== P01875 (Ig mu chain C region) in Gallus gallus ==

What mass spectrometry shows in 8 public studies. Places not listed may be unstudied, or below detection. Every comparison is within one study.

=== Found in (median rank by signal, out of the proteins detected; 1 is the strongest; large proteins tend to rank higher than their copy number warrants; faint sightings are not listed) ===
blood plasma	#24 of 160 (1 study)
egg vitelline membrane	#29 of 120 (1 study)
bursa of Fabricius (Gallus gallus with Reticuloendotheliosis virus)	#340 of 5600 (1 study)
DT40 cells	#330 of 5100 (2 studies, 110 to 550)
breast muscle	#810 of 1300 (1 study)

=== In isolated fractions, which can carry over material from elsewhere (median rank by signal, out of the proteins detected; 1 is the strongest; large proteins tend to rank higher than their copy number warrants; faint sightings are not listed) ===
egg yolk, extracellular vesicles	#93 of 490 (1 study)
pectoralis major muscle, sarcoplasmic reticulum	#400 of 1700 (1 study)